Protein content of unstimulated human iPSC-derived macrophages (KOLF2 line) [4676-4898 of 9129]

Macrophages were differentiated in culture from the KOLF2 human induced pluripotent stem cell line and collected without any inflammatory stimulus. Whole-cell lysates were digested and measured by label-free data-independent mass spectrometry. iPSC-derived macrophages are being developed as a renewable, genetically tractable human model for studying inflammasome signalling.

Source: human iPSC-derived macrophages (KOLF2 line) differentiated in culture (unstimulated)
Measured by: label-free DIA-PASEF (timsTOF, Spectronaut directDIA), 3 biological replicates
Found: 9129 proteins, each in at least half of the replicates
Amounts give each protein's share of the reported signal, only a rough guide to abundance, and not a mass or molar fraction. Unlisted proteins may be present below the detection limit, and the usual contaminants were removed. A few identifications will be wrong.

NAAA: 19 ppm; ARHGEF11: 19 ppm; PLEKHM1: 19 ppm; COL5A1: 19 ppm; FARSA: 19 ppm; TRIM47: 19 ppm; RNF7: 19 ppm; MRPS24: 19 ppm; MED10: 19 ppm; TOR3A: 19 ppm; COG1: 19 ppm; BAZ2A: 19 ppm; ZC3HC1: 19 ppm; TFCP2: 19 ppm; INTS7: 19 ppm; DCAF13: 19 ppm; ITGB1BP1: 19 ppm; PKLR: 19 ppm; RIC1: 19 ppm; PPID: 19 ppm; EIF3E: 19 ppm; NKTR: 19 ppm; FHL2: 19 ppm.
HABP4: 19 ppm; TJP2: 19 ppm; PACC1: 19 ppm; ATP8B4: 19 ppm; SLC44A2: 19 ppm; POLR3E: 19 ppm; COX19: 19 ppm; CTPS2: 19 ppm; NAA30: 19 ppm; ACVRL1: 19 ppm; FXR2: 19 ppm; SMC5: 19 ppm; MKNK1: 19 ppm; OXSM: 19 ppm; ADCK5: 19 ppm; EPN3: 19 ppm; RAB20: 19 ppm; ZNF644: 19 ppm; KHNYN: 19 ppm; CHPF: 19 ppm; TBCD: 19 ppm; WIPI2: 19 ppm; WRNIP1: 19 ppm.
RAP2C: 19 ppm; MCL1: 19 ppm; ENSA: 19 ppm; GDPGP1: 19 ppm; NAB2: 19 ppm; FGF2: 19 ppm; CMKLR1: 19 ppm; ERG28: 19 ppm; SLC9A6: 19 ppm; TMEM263: 19 ppm; TUSC3: 19 ppm; KLHL20: 19 ppm; VARS2: 19 ppm; ARGLU1: 19 ppm; HDAC2: 19 ppm; RNF149: 19 ppm; SOWAHD: 19 ppm; SMG9: 19 ppm; SIRPB2: 19 ppm; ITM2B: 19 ppm; SLC4A2: 19 ppm; PPDPF: 19 ppm; LPIN2: 19 ppm.
SDHC: 19 ppm; CLEC5A: 19 ppm; CCDC43: 19 ppm; EDEM3: 19 ppm; DSG2: 19 ppm; RGP1: 19 ppm; IREB2: 19 ppm; STARD3NL: 19 ppm; TBC1D24: 19 ppm; EFCAB14: 19 ppm; TAF9: 19 ppm; GRAMD1C: 19 ppm; ITGA3: 19 ppm; PPIL3: 19 ppm; UBR2: 19 ppm; SRRM1: 19 ppm; ELOA: 19 ppm; MT1H: 19 ppm; TNKS1BP1: 19 ppm; TBC1D22A: 19 ppm; SYVN1: 19 ppm; ELMOD2: 19 ppm; ANKRD13A: 19 ppm.
SPRYD4: 19 ppm; LDB1: 19 ppm; CSNK1E: 19 ppm; GIPC1: 19 ppm; HMMR: 19 ppm; PPP2R1B: 18 ppm; SDS: 18 ppm; TRADD: 18 ppm; TAF7: 18 ppm; TANK: 18 ppm; NCBP3: 18 ppm; NFYA: 18 ppm; ABCB8: 18 ppm; TMEM115: 18 ppm; LPGAT1: 18 ppm; TMEM205: 18 ppm; FCGR3A: 18 ppm; FAR1: 18 ppm; PHYKPL: 18 ppm; LRRC57: 18 ppm; UQCC1: 18 ppm; PFDN4: 18 ppm; RNF123: 18 ppm.
MT-CYB: 18 ppm; APAF1: 18 ppm; WRAP53: 18 ppm; TMEM120A: 18 ppm; FERMT2: 18 ppm; RNF2: 18 ppm; EMILIN2: 18 ppm; POLG: 18 ppm; CD55: 18 ppm; PGK2: 18 ppm; GTF2H5: 18 ppm; C11orf98: 18 ppm; CBR3: 18 ppm; FAM20B: 18 ppm; IMP4: 18 ppm; TSEN34: 18 ppm; CADM1: 18 ppm; DRAM1: 18 ppm; IBTK: 18 ppm; TOR2A: 18 ppm; RGS14: 18 ppm; ATG13: 18 ppm; ZGPAT: 18 ppm.
TMED1: 18 ppm; PTGFRN: 18 ppm; BET1: 18 ppm; SETD2: 18 ppm; GFER: 18 ppm; TAB2: 18 ppm; PKD2: 18 ppm; RBM27: 18 ppm; TMA7B/TMA7: 18 ppm; NAV1: 18 ppm; ARHGAP31: 18 ppm; MAPK8: 18 ppm; CCDC25: 18 ppm; PAAF1: 18 ppm; TWF1: 18 ppm; ASAP2: 18 ppm; RANBP3: 18 ppm; ROGDI: 18 ppm; NPHP3: 18 ppm; FPR1: 18 ppm; SZT2: 18 ppm; FAM241A: 18 ppm; FBXL20: 18 ppm.
DOCK3: 18 ppm; INTS13: 18 ppm; SLC37A4: 18 ppm; SLC5A6: 18 ppm; DTWD2: 18 ppm; CD1B: 18 ppm; DYM: 18 ppm; LYRM2: 18 ppm; SERPINB8: 18 ppm; C7orf25: 18 ppm; QSOX1: 18 ppm; EIF4A2: 18 ppm; EDIL3: 18 ppm; TUBB4A: 18 ppm; MGLL: 18 ppm; NUDT18: 18 ppm; UBL5: 18 ppm; MARK2: 18 ppm; GTPBP10: 18 ppm; FAM114A1: 18 ppm; FASTKD1: 18 ppm; CDK19: 18 ppm; FAM76B: 18 ppm.
GABARAP: 18 ppm; HPS5: 18 ppm; TM9SF1: 18 ppm; RFK: 18 ppm; TRIP10: 18 ppm; LZTFL1: 18 ppm; ORMDL2: 18 ppm; NUB1: 18 ppm; TBC1D7: 18 ppm; SS18: 18 ppm; NLE1: 18 ppm; PHF3: 18 ppm; CRYBG3: 18 ppm; GLCE: 18 ppm; RPP38: 18 ppm; CSNK1A1: 18 ppm; TMUB1: 18 ppm; CLCN7: 18 ppm; TSPAN4: 18 ppm; MRPL43: 18 ppm; HSD17B14: 18 ppm; AOAH: 18 ppm; SELENOH: 18 ppm.
TMEM131: 18 ppm; BRD1: 18 ppm; TMEM65: 18 ppm; MTMR1: 18 ppm; TERF2IP: 18 ppm; LXN: 18 ppm; DNAJC17: 18 ppm; MICAL3: 18 ppm; KCNJ5: 18 ppm; CDV3: 18 ppm; KDM4B: 18 ppm; CUL4A: 18 ppm; PIWIL3: 18 ppm; FBLIM1: 18 ppm; ADAM12: 18 ppm; GRWD1: 18 ppm.